BT_0700, GTP pyrophosphokinase, Bacteroides thetaiotaomicron

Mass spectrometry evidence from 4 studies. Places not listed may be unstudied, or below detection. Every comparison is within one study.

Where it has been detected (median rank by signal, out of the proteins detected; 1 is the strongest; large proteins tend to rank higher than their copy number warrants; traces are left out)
  cultured cells	rank 810 of 1900 (4 studies, 540 to 980)
  cultured cells (Bacteroides thetaiotaomicron with Agathobacter rectalis)	rank 1100 of 2000 (1 study)

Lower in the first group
  ppGpp0 in rokA deletion vs rokA deletion alone — whole cells of Bacteroides thetaiotaomicron VPI-5482 — 19x (n=5)